Eif2ak3 Eukaryotic translation initiation factor 2-alpha kinase 3, Mus musculus

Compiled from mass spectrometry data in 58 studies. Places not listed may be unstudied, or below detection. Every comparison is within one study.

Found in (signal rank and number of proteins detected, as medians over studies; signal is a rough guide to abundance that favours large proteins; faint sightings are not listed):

* MIN6 cells  rank 930 of 8300 (1 study)
* blood myeloid cells  rank 1700 of 6000 (1 study)
* colon epithelium (Mus musculus with Citrobacter rodentium)  rank 2300 of 6300 (1 study)
* podocytes  rank 2800 of 7400 (1 study)
* colon epithelial cells  rank 2700 of 6800 (3 studies, 2600 to 4800)
* small intestine epithelium  rank 2300 of 4900 (1 study)
* Hepa 1-6 cells  rank 3000 of 7800 (1 study)
* pancreatic islets  rank 3800 of 8400 (3 studies, 3500 to 4400)
* pancreas  rank 3600 of 7000 (3 studies, 740 to 3800)
* hepatoma cells  rank 4000 of 8600 (1 study)
* cytotoxic T cells  rank 3500 of 6000 (1 study)
* MH22a cells  rank 3600 of 6300 (1 study)
* CD8+ T cells  rank 3800 of 6800 (4 studies, 1400 to 4500)
* liver  rank 4300 of 8600 (3 studies, 3100 to 7000)
* Th17 cells  rank 3600 of 6000 (1 study)
* bone marrow-derived macrophages  rank 3600 of 6100 (1 study)
* pluripotent stem cells  rank 4100 of 7000 (1 study)
* microglia  rank 4500 of 7800 (2 studies, 2600 to 6300)
* Th2 cells  rank 4400 of 7200 (2 studies)
* fibroblasts  rank 4700 of 7900 (1 study)
* T cells  rank 4800 of 7400 (1 study)
* embryo head  rank 4800 of 7400 (1 study)
* intestinal epithelial cells  rank 4900 of 7300 (1 study)
* IMG microglial cells  rank 5400 of 8300 (1 study)
* visceral adipose tissue  rank 5800 of 8700 (1 study)
* subcutaneous adipose tissue  rank 5900 of 8700 (1 study)
* spinal cord macrophages  rank 5800 of 8400 (1 study)
* kidney  rank 7200 of 11000 (1 study)

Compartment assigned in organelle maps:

* endoplasmic reticulum and golgi apparatus  E14TG2a cells
* endoplasmic reticulum  cortical neurons

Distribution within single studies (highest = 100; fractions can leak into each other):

* fractions of 4T1 cells: motile vesicles 100, large extracellular vesicles 43, 2800 g pellet 40, blebbisomes 33, down to small extracellular vesicles 19

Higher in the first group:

* B cells purified from lymph nodes of adult C57BL/6 mice; anti-IgM + IL-4 (40 h) vs naive: 1.6x (n=3)
* decellularized extracellular matrix of colon from mice; DSS colitis day 10 vs healthy: quantified only in DSS day 10 (n=5)
* decellularized extracellular matrix of colon from mice; DSS colitis day 38 vs healthy: quantified only in DSS day 38 (n=5)
* decellularized extracellular matrix of colon from mice; DSS colitis day 80 vs healthy: quantified only in DSS day 80 (n=5)
* EpCAM+ colonic epithelial cells sorted from distal colon of C57BL/6 mice; CRM12 C. rodentium-attached cells (6 dpi) vs uninfected: 1.4x (n=3)
* mouse embryonic fibroblasts and early iPSC colonies during reprogramming with Yamanaka factors; CYLD-deficient vs wild-type, day 4 of reprogramming: 1.7x (n=3)
* hippocampus of 10-week-old male mice; CMTR1 conditional knockout (Emx1-Cre) vs wild type: 1.5x (n=4)
* kidney of mice with hepatocyte-specific Uox deletion and control mice; liver-specific Uox knockout vs control: quantified only in Uox cko (n=6)
* liver of male C57BL/6 mice; CCl4 vs olive oil control: 1.4x (n=3)

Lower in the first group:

* CD19+ B cells sorted from lymph nodes of adult C57BL/6 mice; LPS and IL-4 (24 h) vs naive: 1.6x (n=3)
* activated OT-1 CD8 T cells expanded in culture from mouse lymph nodes, fixed and sorted by cell cycle phase; late G1 (high phospho-Rb) vs G0/early G1 (low phospho-Rb): 1.6x (n=3)
* kidney of C57BL/6J mice; 4 weeks vs 1 week of age: 1.9x (n=10)
* MutuDC dendritic cell line from mouse; CpG vs mock: 2.3x (n=3)
* sorted male germ cells from mouse testis; early pachytene vs zygotene spermatocytes: 1.5x (n=3)
* subcutaneous white adipose tissue of male C57BL/6J mice; cold (5 °C) vs thermoneutral (30 °C), 3 weeks: 1.6x (n=5)

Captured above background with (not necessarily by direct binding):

* streptavidin pull-downs of V5-FZD4-BioID from mouse bEnd.3 brain endothelial cells vs streptavidin pull-downs of GFP-BioID from mouse bEnd.3 brain endothelial cells; FZD4-BioID pull-down vs GFP-BioID pull-down: 8.2x (n=2)

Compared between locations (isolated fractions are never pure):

* extracellular vesicles from mouse 4T1 breast cancer cells; MoVes vs small EVs: 5x higher (n=3)
* extracellular vesicles from mouse 4T1 breast cancer cells; MoVes vs large EVs: 2x higher (n=3)
* Mus musculus; dorsal spinal cord vs dorsal root ganglia: quantified only in DRG (n=6)

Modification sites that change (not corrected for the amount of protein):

* S551 phosphorylation (Q9Z2B5): cortex of 4-6 week-old mice; TrkC D240A;D242A knock-in vs wild type: 1.3x lower (n=4)
* S711 phosphorylation (Q9Z2B5): 3T3-L1 adipocytes differentiated in culture from fibroblasts; BCNU and auranofin (2 h) vs untreated, both stimulated with insulin: 1.9x higher (n=4)
* S711 phosphorylation (Q9Z2B5): hippocampus of adult male C57BL/6N mice; pilocarpine-induced status epilepticus vs mock treatment, both 4 h after, diazepam given to both: 1.3x higher (n=4)